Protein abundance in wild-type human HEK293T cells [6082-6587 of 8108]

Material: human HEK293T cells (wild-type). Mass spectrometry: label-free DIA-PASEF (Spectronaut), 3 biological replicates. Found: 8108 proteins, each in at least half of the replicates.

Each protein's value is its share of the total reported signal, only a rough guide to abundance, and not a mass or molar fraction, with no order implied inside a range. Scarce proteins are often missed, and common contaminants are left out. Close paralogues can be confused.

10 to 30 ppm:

| symbol | protein name |
| --- | --- |
| ABTB3 | Ankyrin repeat- and BTB/POZ domain-containing protein 3 |
| ADAM15 | Disintegrin and metalloproteinase domain-containing protein 15 |
| ADAM17 | Disintegrin and metalloproteinase domain-containing protein 17 |
| AGFG2 | Arf-GAP domain and FG repeat-containing protein 2 |
| AGO3 | Protein argonaute-3 |
| ANKRD44 | Serine/threonine-protein phosphatase 6 regulatory ankyrin repeat subunit B |
| AP4M1 | AP-4 complex subunit mu-1 |
| AP5M1 | AP-5 complex subunit mu-1 |
| APC | Adenomatous polyposis coli protein |
| APOOL | MICOS complex subunit MIC27 |
| ARB2A | Cotranscriptional regulator ARB2A |
| ARFRP1 | ADP-ribosylation factor-related protein 1 |
| ARHGEF26 | Rho guanine nucleotide exchange factor 26 |
| ARL5B | ADP-ribosylation factor-like protein 5B |
| ASTE1 | Single-strand DNA endonuclease ASTE1 |
| ATL1 | Atlastin-1 |
| ATP13A3 | Polyamine-transporting ATPase 13A3 |
| ATP5IF1 | ATPase inhibitor, mitochondrial |
| ATP9A | Probable phospholipid-transporting ATPase IIA |
| B4DXT2 | cDNA FLJ59635, highly similar to Heat shock 70 kDa protein 4L |
| B4DZC6 | cDNA FLJ60989, highly similar to Bardet-Biedl syndrome 5 protein |
| B4E106 | cDNA FLJ53399, highly similar to Monocarboxylate transporter 1 |
| B4GAT1 | Beta-1,4-glucuronyltransferase 1 |
| BCDIN3D | RNA 5'-monophosphate methyltransferase |
| BCORL1 | BCL-6 corepressor-like protein 1 |
| BRAF | non-specific serine/threonine protein kinase |
| BRMS1 | Breast cancer metastasis-suppressor 1 |
| BTN2A1 | Butyrophilin subfamily 2 member A1 |
| C15orf39 | Uncharacterized protein C15orf39 |
| C16orf87 | UPF0547 protein C16orf87 |
| C7orf25 | UPF0415 protein C7orf25 |
| C9orf72 | Guanine nucleotide exchange factor C9orf72 |
| CAMLG | Guided entry of tail-anchored proteins factor CAMLG |
| CANT1 | Soluble calcium-activated nucleotidase 1 |
| CASTOR2 | Cytosolic arginine sensor for mTORC1 subunit 2 |
| CBLB | E3 ubiquitin-protein ligase CBL-B |
| CCDC127 | Coiled-coil domain-containing protein 127 |
| CCDC91 | Coiled-coil domain-containing protein 91 |
| CCDC92 | Coiled-coil domain-containing protein 92 |
| CCHCR1 | Coiled-coil alpha-helical rod protein 1 |
| CDC42EP2 | Cdc42 effector protein 2 |
| CDK18 | Cyclin-dependent kinase 18 |
| CDR2 | Cerebellar degeneration-related protein 2 |
| CELSR1 | Cadherin EGF LAG seven-pass G-type receptor 1 |
| CENPS | Centromere protein S |
| CEP152 | Centrosomal protein of 152 kDa |
| CEP290 | Centrosomal protein of 290 kDa |
| CHKA | Choline kinase alpha |
| CHMP2B | Charged multivesicular body protein 2b |
| CIBAR1 | CBY1-interacting BAR domain-containing protein 1 |
| CISD3 | CDGSH iron-sulfur domain-containing protein 3, mitochondrial |
| CLGN | Calmegin |
| CLIC5 | Chloride intracellular channel protein 5 |
| CLSPN | Claspin |
| CMTR2 | Cap-specific mRNA (nucleoside-2'-O-)-methyltransferase 2 |
| CNOT6 | CCR4-NOT transcription complex subunit 6 |
| CNOT6L | CCR4-NOT transcription complex subunit 6-like |
| COL18A1 | Collagen alpha-1(XVIII) chain |
| CREG1 | Protein CREG1 |
| CRYM | Ketimine reductase mu-crystallin |
| CSNK1G1 | Casein kinase I isoform gamma-1 |
| CSTF2T | Cleavage stimulation factor subunit 2 tau variant |
| CTTNBP2 | Cortactin-binding protein 2 |
| CUEDC2 | CUE domain-containing protein 2 |
| DAP | Death-associated protein 1 |
| DBF4 | Protein DBF4 homolog A |
| DCAF15 | DDB1- and CUL4-associated factor 15 |
| DDX11 | ATP-dependent DNA helicase DDX11 |
| DNAJC5 | DnaJ homolog subfamily C member 5 |
| DOP1A | Protein DOP1A |
| E2F4 | Transcription factor E2F4 |
| EEF2KMT | Protein-lysine N-methyltransferase EEF2KMT |
| EPHA7 | Ephrin type-A receptor 7 |
| EPHB2 | Ephrin type-B receptor 2 |
| EPHB4 | Ephrin type-B receptor 4 |
| EPM2A | Laforin |
| ERCC6 | DNA excision repair protein ERCC-6 |
| ERF | ETS domain-containing transcription factor ERF |
| FAM171A2 | Protein FAM171A2 |
| FAM177A1 | Protein FAM177A1 |
| FAM184A | Protein FAM184A |
| FAM32A | Protein FAM32A |
| FAM76B | Protein FAM76B |
| FAM83H | Protein FAM83H |
| FANCL | FA complementation group L |
| FBLIM1 | Filamin-binding LIM protein 1 |
| FBXL20 | F-box/LRR-repeat protein 20 |
| FBXO11 | F-box only protein 11 |
| FBXO42 | F-box only protein 42 |
| FBXW8 | F-box/WD repeat-containing protein 8 |
| FCHSD2 | F-BAR and double SH3 domains protein 2 |
| FIG4 | Polyphosphoinositide phosphatase |
| GAP43 | Neuromodulin |
| GIPC3 | PDZ domain-containing protein GIPC3 |
| GJA1 | Gap junction alpha-1 protein |
| GPR50 | Melatonin-related receptor |
| HELB | DNA helicase B |
| HID1 | Protein HID1 |
| HOMER2 | Homer protein homolog 2 |
| HOXA10 | Homeobox protein Hox-A10 |
| HPCAL4 | Hippocalcin-like protein 4 |
| IBTK | Inhibitor of Bruton tyrosine kinase |
| IFT122 | Intraflagellar transport protein 122 homolog |
| IFT43 | Intraflagellar transport protein 43 homolog |
| INO80B | INO80 complex subunit B |
| IREB2 | Iron-responsive element-binding protein 2 |
| ITFG2 | KICSTOR complex protein ITFG2 |
| ITPR1 | Inositol 1,4,5-trisphosphate-gated calcium channel ITPR1 |
| JMJD1C | Probable JmjC domain-containing histone demethylation protein 2C |
| JMY | Junction-mediating and -regulatory protein |
| JPH1 | Junctophilin-1 |
| KAT14 | Cysteine-rich protein 2-binding protein |
| KCMF1 | E3 ubiquitin-protein ligase KCMF1 |
| KCT2 | Keratinocyte-associated transmembrane protein 2 |
| KIAA0586 | Protein TALPID3 |
| KIF17 | Kinesin-like protein KIF17 |
| KIZ | Centrosomal protein kizuna |
| KLHL26 | Kelch-like protein 26 |
| KLHL42 | Kelch-like protein 42 |
| L3MBTL2 | Lethal(3)malignant brain tumor-like protein 2 |
| LAMA4 | Laminin, alpha 4, isoform CRA_b |
| LAMB2 | Laminin subunit beta-2 |
| LAMTOR4 | Ragulator complex protein LAMTOR4 |
| LIMK2 | LIM domain kinase 2 |
| LSM11 | U7 snRNA-associated Sm-like protein LSm11 |
| MAGED4 | Melanoma-associated antigen D4 |
| MAN1A2 | Mannosyl-oligosaccharide 1,2-alpha-mannosidase IB |
| MAN2C1 | Alpha-mannosidase 2C1 |
| MARK1 | Serine/threonine-protein kinase MARK1 |
| MAZ | Myc-associated zinc finger protein |
| MBTD1 | MBT domain-containing protein 1 |
| MCRS1 | Microspherule protein 1 |
| MED21 | Mediator of RNA polymerase II transcription subunit 21 |
| MEIS2 | Homeobox protein Meis2 |
| METTL5 | rRNA N(6)-adenosine-methyltransferase METTL5 |
| MICOS10 | MICOS complex subunit MIC10 |
| MLXIP | MLX-interacting protein |
| MRM1 | rRNA methyltransferase 1, mitochondrial |
| MRPL54 | Large ribosomal subunit protein mL54 |
| MTMR8 | Phosphatidylinositol-3,5-bisphosphate 3-phosphatase MTMR8 |
| MTRF1L | Peptide chain release factor 1-like, mitochondrial |
| N4BP2L2 | NEDD4-binding protein 2-like 2 |
| NADK | NAD kinase |
| NARF | Nuclear prelamin A recognition factor |
| NATD1 | Protein NATD1 |
| NDOR1 | NADPH-dependent diflavin oxidoreductase 1 |
| NDUFA3 | NADH dehydrogenase [ubiquinone] 1 alpha subcomplex subunit 3 |
| NDUFAF6 | NADH dehydrogenase (ubiquinone) complex I, assembly factor 6 |
| NDUFC1 | NADH dehydrogenase [ubiquinone] 1 subunit C1, mitochondrial |
| NECTIN3 | Nectin-3 |
| NEIL3 | Endonuclease 8-like 3 |
| NEK3 | Serine/threonine-protein kinase Nek3 |
| NKAPD1 | Uncharacterized protein NKAPD1 |
| NLRX1 | NLR family member X1 |
| NMRAL1 | NmrA-like family domain-containing protein 1 |
| NOVA2 | RNA-binding protein Nova-2 |
| NQO1 | NAD(P)H dehydrogenase [quinone] 1 |
| NSRP1 | Nuclear speckle splicing regulatory protein 1 |
| NSUN3 | tRNA (cytosine(34)-C(5))-methyltransferase, mitochondrial |
| NTAQ1 | Protein N-terminal glutamine amidohydrolase |
| ODR4 | Protein odr-4 homolog |
| OGFOD2 | 2-oxoglutarate and iron-dependent oxygenase domain-containing protein 2 |
| OMA1 | Metalloendopeptidase OMA1, mitochondrial |
| OPHN1 | Oligophrenin-1 |
| ORC6 | Origin recognition complex subunit 6 |
| OTUD3 | OTU domain-containing protein 3 |
| OXCT1 | Succinyl-CoA:3-ketoacid coenzyme A transferase 1, mitochondrial |
| OXLD1 | Oxidoreductase-like domain-containing protein 1 |
| PARL | Presenilin-associated rhomboid-like protein, mitochondrial |
| PCDH7 | Protocadherin 7 |
| PCGF3 | Polycomb group RING finger protein 3 |
| PDCL | Phosducin-like protein |
| PDZD11 | PDZ domain-containing protein 11 |
| PEAK1 | Inactive tyrosine-protein kinase PEAK1 |
| PECR | Peroxisomal trans-2-enoyl-CoA reductase |
| PET100 | Protein PET100 homolog, mitochondrial |
| PEX16 | Peroxisomal membrane protein PEX16 |
| PFKFB4 | 6-phosphofructo-2-kinase/fructose-2,6-bisphosphatase 4 |
| PHF12 | PHD finger protein 12 |
| PHLDB1 | Pleckstrin homology-like domain family B member 1 |
| PHLDB3 | Pleckstrin homology-like domain family B member 3 |
| PHYKPL | 5-phosphohydroxy-L-lysine phospho-lyase |
| PIAS3 | E3 SUMO-protein ligase PIAS3 |
| PKIG | cAMP-dependent protein kinase inhibitor gamma |
| PLEKHF2 | Pleckstrin homology domain-containing family F member 2 |
| PLEKHH3 | Pleckstrin homology domain-containing family H member 3 |
| PNMA8A | Paraneoplastic antigen-like protein 8A |
| POMGNT2 | Protein O-linked-mannose beta-1,4-N-acetylglucosaminyltransferase 2 |
| PPP1R3D | Protein phosphatase 1 regulatory subunit 3D |
| PPP3CC | Serine/threonine-protein phosphatase 2B catalytic subunit gamma isoform |
| PRDM10 | PR domain zinc finger protein 10 |
| PRR14 | Proline-rich protein 14 |
| PSRC1 | Proline/serine-rich coiled-coil protein 1 |
| PTAR1 | Protein prenyltransferase alpha subunit repeat-containing protein 1 |
| PTPN14 | Tyrosine-protein phosphatase non-receptor type 14 |
| PTPRS | Receptor-type tyrosine-protein phosphatase S |
| Q6ZN96 | cDNA FLJ16308 fis, clone PUAEN2006335 |
| R3HDM2 | R3H domain-containing protein 2 |
| RAB11FIP2 | Rab11 family-interacting protein 2 |
| RAB33B | Ras-related protein Rab-33B |
| RAB3IL1 | Guanine nucleotide exchange factor for Rab-3A |
| RAD17 | Cell cycle checkpoint protein RAD17 |
| RAD51D | DNA repair protein RAD51 homolog 4 |
| RALGAPA2 | Ral GTPase-activating protein subunit alpha-2 |
| RBPMS | RNA-binding protein with multiple splicing |
| RERE | Arginine-glutamic acid dipeptide repeats protein |
| RESDA1 | Anchor protein |
| RFXANK | DNA-binding protein RFXANK |
| RFXAP | Regulatory factor X-associated protein |
| RNASEH1 | Ribonuclease H1 |
| RNF115 | E3 ubiquitin-protein ligase RNF115 |
| RNF7 | RING-box protein 2 |
| RPP21 | Ribonuclease P protein subunit p21 |
| RPS6KA4 | Ribosomal protein S6 kinase alpha-4 |
| RRAS | Ras-related protein R-Ras |
| RSPRY1 | RING finger and SPRY domain-containing protein 1 |
| S100PBP | S100P-binding protein |
| SAC3D1 | SAC3 domain containing 1 |
| SEC14L1 | SEC14-like protein 1 |
| SEC22A | Vesicle-trafficking protein SEC22a |
| SEC61B | Protein transport protein Sec61 subunit beta |
| SEL1L | Protein sel-1 homolog 1 |
| SELENOI | Ethanolaminephosphotransferase 1 |
| SELENOK | Selenoprotein K |
| SENP5 | Sentrin-specific protease 5 |
| SFR1 | Swi5-dependent recombination DNA repair protein 1 homolog |
| SFXN4 | Sideroflexin-4 |
| SGK3 | Serine/threonine-protein kinase Sgk3 |
| SGSH | N-sulphoglucosamine sulphohydrolase |
| SHQ1 | Protein SHQ1 homolog |
| SIK2 | Serine/threonine-protein kinase SIK2 |
| SIPA1 | Signal-induced proliferation-associated protein 1 |
| SIPA1L1 | Signal-induced proliferation-associated 1-like protein 1 |
| SIX5 | Homeobox protein SIX5 |
| SLC12A4 | Solute carrier family 12 member 4 |
| SLC16A10 | Monocarboxylate transporter 10 |
| SLC20A2 | Sodium-dependent phosphate transporter 2 |
| SLC25A15 | Mitochondrial ornithine transporter 1 |
| SLC25A19 | Mitochondrial thiamine pyrophosphate carrier |
| SLC25A2 | Mitochondrial ornithine transporter 2 |
| SLC39A14 | Metal cation symporter ZIP14 |
| SLC43A1 | Large neutral amino acids transporter small subunit 3 |
| SLC9A1 | Sodium/hydrogen exchanger 1 |
| SMOC1 | SPARC-related modular calcium-binding protein 1 |
| SNRNP48 | U11/U12 small nuclear ribonucleoprotein 48 kDa protein |
| SNX24 | Sorting nexin-24 |
| SORL1 | Sortilin-related receptor |
| SORT1 | Sortilin |
| SPIRE1 | Protein spire homolog 1 |
| STT3B | Dolichyl-diphosphooligosaccharide--protein glycosyltransferase subunit STT3B |
| SUN1 | SUN domain-containing protein 1 |
| SUV39H2 | Histone-lysine N-methyltransferase SUV39H2 |
| SYNE1 | Nesprin-1 |
| TACC1 | Transforming acidic coiled-coil-containing protein 1 |
| TAX1BP1 | Tax1-binding protein 1 |
| TCEAL1 | Transcription elongation factor A protein-like 1 |
| TEX264 | Testis-expressed protein 264 |
| TFE3 | Transcription factor E3 |
| TFPT | TCF3 fusion partner |
| TGIF1 | Homeobox protein TGIF1 |
| TMEM102 | Transmembrane protein 102 |
| TMEM126B | Complex I assembly factor TMEM126B, mitochondrial |
| TMEM205 | Transmembrane protein 205 |
| TMEM223 | Transmembrane protein 223 |
| TMEM259 | Membralin |
| TMT1B | Thiol S-methyltransferase TMT1B |
| TRIB3 | Tribbles homolog 3 |
| TSPYL1 | Testis-specific Y-encoded-like protein 1 |
| TTC8 | Tetratricopeptide repeat domain 8 |
| UGCG | Ceramide glucosyltransferase |
| ULBP2 | UL16-binding protein 2 |
| UPP1 | Uridine phosphorylase 1 |
| USE1 | Vesicle transport protein USE1 |
| USF1 | Upstream stimulatory factor 1 |
| USP27X | Ubiquitin carboxyl-terminal hydrolase 27 |
| USP37 | Ubiquitin carboxyl-terminal hydrolase 37 |
| UVRAG | UV radiation resistance-associated gene protein |
| VAMP4 | Vesicle-associated membrane protein 4 |
| VEZF1 | Vascular endothelial zinc finger 1 |
| VMP1 | Vacuole membrane protein 1 |
| VPS54 | Vacuolar protein sorting-associated protein 54 |
| XPC | DNA repair protein complementing XP-C cells |
| YAE1 | Protein YAE1 homolog |
| ZBTB14 | Zinc finger and BTB domain-containing protein 14 |
| ZEB2 | Zinc finger E-box-binding homeobox 2 |
| ZFHX4 | Zinc finger homeobox protein 4 |
| ZFTRAF1 | Zinc finger TRAF-type-containing protein 1 |
| ZFYVE1 | Zinc finger FYVE domain-containing protein 1 |
| ZHX3 | Zinc fingers and homeoboxes protein 3 |
| ZNF316 | Zinc finger protein 316 |
| ZNF330 | Zinc finger protein 330 |
| ZNF507 | Zinc finger protein 507 |
| ZNF516 | Zinc finger protein 516 |
| ZNF595 | Zinc finger protein 595 |
| ZNF689 | Zinc finger protein 689 |
| ZNF787 | Zinc finger protein 787 |
| ZNHIT3 | Zinc finger HIT domain-containing protein 3 |

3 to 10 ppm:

| gene | name |
| --- | --- |
| A0A2R8Y3M9 | Complement factor I |
| ABCA3 | Phospholipid-transporting ATPase ABCA3 |
| ABHD6 | Monoacylglycerol lipase ABHD6 |
| ADCY9 | Adenylate cyclase type 9 |
| AGRN | Agrin |
| AHR | Aryl hydrocarbon receptor |
| ALMS1 | Centrosome-associated protein ALMS1 |
| AMN1 | Protein AMN1 homolog |
| ANKRD39 | Ankyrin repeat domain-containing protein 39 |
| ANO10 | Anoctamin-10 |
| AP4S1 | AP-4 complex subunit sigma-1 |
| APOL2 | Apolipoprotein L2 |
| ATAT1 | Alpha-tubulin N-acetyltransferase 1 |
| ATP6AP1 | V-type proton ATPase subunit S1 |
| ATP9B | Probable phospholipid-transporting ATPase IIB |
| B4E0H6 | cDNA FLJ52584, highly similar to Heat shock 70 kDa protein 4 |
| BIN3 | Bridging integrator 3 |
| BRWD3 | Bromodomain and WD repeat-containing protein 3 |
| CADPS2 | Calcium-dependent secretion activator 2 |
| CAMKV | CaM kinase-like vesicle-associated protein |
| CCDC174 | Coiled-coil domain-containing protein 174 |
| CCDC28A | Coiled-coil domain-containing protein 28A |
| CCNE1 | G1/S-specific cyclin-E1 |
| CD151 | CD151 antigen |
| CD99L2 | CD99 antigen-like protein 2 |
| CDIPT | CDP-diacylglycerol--inositol 3-phosphatidyltransferase |
| CDK10 | Cyclin-dependent kinase 10 |
| CENPP | Centromere protein P |
| CEP63 | Centrosomal protein 63 |
| CEP85L | Centrosomal protein of 85 kDa-like |
| CES3 | Carboxylesterase 3 |
| CHD6 | Chromodomain-helicase-DNA-binding protein 6 |
| CLUAP1 | Clusterin-associated protein 1 |
| CMIP | C-Maf-inducing protein |
| CNRIP1 | CB1 cannabinoid receptor-interacting protein 1 |
| COA1 | Cytochrome c oxidase assembly factor 1 homolog |
| COMTD1 | Catechol O-methyltransferase domain-containing protein 1 |
| COX20 | Cytochrome c oxidase assembly protein COX20, mitochondrial |
| CSPG5 | Chondroitin sulfate proteoglycan 5 |
| DERPC | Decreased expression in renal and prostate cancer protein |
| DGKE | Diacylglycerol kinase epsilon |
| DHDDS | Dehydrodolichyl diphosphate synthase complex subunit DHDDS |
| DLGAP4 | Disks large-associated protein 4 |
| DNMT3B | DNA (cytosine-5)-methyltransferase 3B |
| EBF3 | Transcription factor COE3 |
| EEF1AKMT1 | EEF1A lysine methyltransferase 1 |
| ELP6 | Elongator complex protein 6 |
| ERMP1 | Endoplasmic reticulum metallopeptidase 1 |
| FAM133B | Protein FAM133B |
| FBXL3 | F-box/LRR-repeat protein 3 |
| FBXO4 | F-box only protein 4 |
| FCHSD1 | F-BAR and double SH3 domains protein 1 |
| FER | Tyrosine-protein kinase Fer |
| FGD1 | FYVE, RhoGEF and PH domain-containing protein 1 |
| FILIP1L | Filamin A-interacting protein 1-like |
| FOXO3B | Forkhead box protein O3B |
| GABPB2 | GA-binding protein subunit beta-2 |
| GFER | FAD-linked sulfhydryl oxidase ALR |
| GNG10/DNAJC25 | Guanine nucleotide-binding protein G(I)/G(S)/G(O) subunit gamma-10 |
| GOLGA1 | Golgi autoantigen, golgin subfamily a, 1, isoform CRA_a |
| GPR180 | Integral membrane protein GPR180 |
| GREB1L | GREB1-like protein |
| GSTM4 | glutathione transferase |
| HYI | Putative hydroxypyruvate isomerase |
| IMPA2 | Inositol monophosphatase 2 |
| IMPDH2 | Inosine-5'-monophosphate dehydrogenase |
| ING1 | Inhibitor of growth protein 1 |
| INIP | SOSS complex subunit C |
| INPP5F | Phosphatidylinositide phosphatase SAC2 |
| ITGA4 | Integrin alpha-4 |
| JAGN1 | Protein jagunal homolog 1 |
| KBTBD6 | Kelch repeat and BTB domain-containing protein 6 |
| KIF13B | Kinesin-like protein KIF13B |
| KPNA5 | Importin subunit alpha-6 |
| KXD1 | KxDL motif-containing protein 1 |
| LARP1B | La ribonucleoprotein 1B |
| LIN52 | Protein lin-52 homolog |
| LMBRD2 | G-protein coupled receptor-associated protein LMBRD2 |
| LMOD1 | Leiomodin-1 |
| LRRC8E | Volume-regulated anion channel subunit LRRC8E |
| LY75/CD302 | Lymphocyte antigen 75 |
| MAGEB2 | Melanoma-associated antigen B2 |
| MAP3K5 | Mitogen-activated protein kinase kinase kinase 5 |
| MAPKAPK5 | MAP kinase-activated protein kinase 5 |
| MBD2 | Methyl-CpG-binding domain protein 2 |
| MCEE | Methylmalonyl-CoA epimerase, mitochondrial |
| MCRIP2 | MAPK regulated corepressor interacting protein 2 |
| MED26 | Mediator of RNA polymerase II transcription subunit 26 |
| MED31 | Mediator of RNA polymerase II transcription subunit 31 |
| MEF2A | Myocyte-specific enhancer factor 2A |
| MEF2D | Myocyte-specific enhancer factor 2D |
| MIER3 | Mesoderm induction early response protein 3 |
| MIS18A | Protein Mis18-alpha |
| MOB3B | MOB kinase activator 3B |
| MRC2 | C-type mannose receptor 2 |
| MSANTD2 | Myb/SANT-like DNA-binding domain-containing protein 2 |
| MSL3 | MSL complex subunit 3 |
| MTFP1 | Mitochondrial fission process protein 1 |
| MUS81 | Structure-specific endonuclease subunit MUS81 |
| MYO19 | Unconventional myosin-XIX |
| NCEH1 | Neutral cholesterol ester hydrolase 1 |
| NEBL | Nebulette |
| NEO1 | Neogenin |
| NET1 | Neuroepithelial cell-transforming gene 1 protein |
| NEU1 | Sialidase-1 |
| NIN | Ninein |
| NMRK1 | Nicotinamide riboside kinase 1 |
| NOS1AP | Carboxyl-terminal PDZ ligand of neuronal nitric oxide synthase protein |
| NR2C1 | Nuclear receptor subfamily 2 group C member 1 |
| OTUB2 | Ubiquitin thioesterase OTUB2 |
| PABIR1 | PPP2R1A-PPP2R2A-interacting phosphatase regulator 1 |
| PACS1 | Phosphofurin acidic cluster sorting protein 1 |
| PANK3 | Pantothenate kinase 3 |
| PANX1 | Pannexin-1 |
| PEX6 | Peroxisomal ATPase PEX6 |
| PIGG | GPI ethanolamine phosphate transferase 2, catalytic subunit |
| PINX1 | PIN2/TERF1-interacting telomerase inhibitor 1 |
| PKLR | Pyruvate kinase PKLR |
| PLA2G15 | Lysosomal phospholipase A and acyltransferase |
| PLEKHG3 | Pleckstrin homology domain-containing family G member 3 |
| PLEKHM2 | Pleckstrin homology domain-containing family M member 2 |
| PLEKHO2 | Pleckstrin homology domain-containing family O member 2 |
| POLQ | DNA polymerase theta |
| POMP | Proteasome maturation protein |
| PPIP5K1 | Inositol hexakisphosphate and diphosphoinositol-pentakisphosphate kinase 1 |
| PPP2R2D | Serine/threonine-protein phosphatase 2A 55 kDa regulatory subunit B delta isoform |
| PROSER1 | Proline and serine-rich protein 1 |
| PRR14L | Protein PRR14L |
| PRTFDC1 | Phosphoribosyltransferase domain-containing protein 1 |
| PTCD2 | Pentatricopeptide repeat-containing protein 2, mitochondrial |
| PYROXD1 | Pyridine nucleotide-disulfide oxidoreductase domain-containing protein 1 |
| RAB31 | Ras-related protein Rab-31 |
| RAB36 | Ras-related protein Rab-36 |
| RAB3B | Ras-related protein Rab-3B |
| RAD51B | DNA repair protein RAD51 homolog 2 |
| RAD54B | DNA repair and recombination protein RAD54B |
| RADIL | Ras-associating and dilute domain-containing protein |
| RBM41 | RNA-binding protein 41 |
| RGP1 | RAB6A-GEF complex partner protein 2 |
| RGPD1 | RANBP2-like and GRIP domain-containing protein 1 |
| RHOXF1P3 | Rhox homeobox family member 1 pseudogene 3 |
| RIPK4 | Receptor-interacting serine/threonine-protein kinase 4 |
| RMDN3 | Regulator of microtubule dynamics protein 3 |
| RPGR | X-linked retinitis pigmentosa GTPase regulator |
| RPS6KC1 | Ribosomal protein S6 kinase delta-1 |
| RPUSD4 | Pseudouridylate synthase RPUSD4, mitochondrial |
| RUSF1 | RUS family member 1 |
| SCD | Stearoyl-CoA desaturase |
| SELENOH | Selenoprotein H |
| SH3RF1 | E3 ubiquitin-protein ligase SH3RF1 |
| SHROOM1 | Protein Shroom1 |
| SLAIN1 | SLAIN motif-containing protein 1 |
| SLC12A7 | Solute carrier family 12 member 7 |
| SLC2A1 | Solute carrier family 2, facilitated glucose transporter member 1 |
| SLC33A1 | Acetyl-coenzyme A transporter 1 |
| SLC39A6 | Zinc transporter ZIP6 |
| SMIM12 | Small integral membrane protein 12 |
| SNAPC4 | snRNA-activating protein complex subunit 4 |
| SNTB1 | Beta-1-syntrophin |
| SOAT1 | Sterol O-acyltransferase 1 |
| SPTY2D1 | Protein SPT2 homolog |
| SRCIN1 | SRC kinase signaling inhibitor 1 |
| SRF | Serum response factor |
| SSBP4 | Single-stranded DNA-binding protein 4 |
| SSH2 | Protein phosphatase Slingshot homolog 2 |
| SSX2IP | Afadin- and alpha-actinin-binding protein |
| STYX | Serine/threonine/tyrosine-interacting protein |
| SV2A | Synaptic vesicle glycoprotein 2A |
| SVIL | Supervillin |
| SVIP | Small VCP/p97-interacting protein |
| SYN2 | Synapsin-2 |
| SYNGR2 | Synaptogyrin-2 |
| TAB3 | TGF-beta-activated kinase 1 and MAP3K7-binding protein 3 |
| TAGLN3 | Transgelin-3 |
| TBCCD1 | TBCC domain-containing protein 1 |
| TCEAL8 | Transcription elongation factor A protein-like 8 |
| TENM3 | Teneurin-3 |
| TERF1 | Telomeric repeat-binding factor 1 |
| TLE5 | TLE family member 5 |
| TMEM87A | Transmembrane protein 87A |
| TNFAIP3 | Tumor necrosis factor alpha-induced protein 3 |
| TNRC6A | Trinucleotide repeat-containing gene 6A protein |
| TPPP | Tubulin polymerization-promoting protein |
| TRABD | TraB domain-containing protein |
| TRAF3 | TNF receptor-associated factor 3 |
| TRIM37 | E3 ubiquitin-protein ligase TRIM37 |
| TRIM71 | E3 ubiquitin-protein ligase TRIM71 |
| TSC22D3 | TSC22 domain family protein 3 |
| TTC12 | Tetratricopeptide repeat protein 12 |
| TTC9C | Tetratricopeptide repeat protein 9C |
| TUBD1 | Tubulin delta chain |
| TVP23C/TVP23B | Golgi apparatus membrane protein TVP23 homolog C |
| TYW3 | tRNA wybutosine-synthesizing protein 3 homolog |
| U3KQK5 | Uncharacterized protein |
| UGGT2 | UDP-glucose:glycoprotein glucosyltransferase 2 |
| USF2 | Upstream stimulatory factor 2 |
| USP3 | Ubiquitin carboxyl-terminal hydrolase 3 |
| WDR17 | WD repeat-containing protein 17 |
| WFS1 | Wolframin |
| XPR1 | Solute carrier family 53 member 1 |
| ZC2HC1A | Zinc finger C2HC domain-containing protein 1A |
| ZC3H3 | Zinc finger CCCH domain-containing protein 3 |
| ZDHHC17 | Palmitoyltransferase ZDHHC17 |
| ZFP90 | Zinc finger protein 90 homolog |
| ZNF280B | Zinc finger protein 280B |
| ZNF324 | Zinc finger protein 324A |
| ZNF589 | Zinc finger protein 589 |
| ZNF618 | Zinc finger protein 618 |
| ZUBR1 | Zinc finger, UBR1 type 1, isoform CRA_c |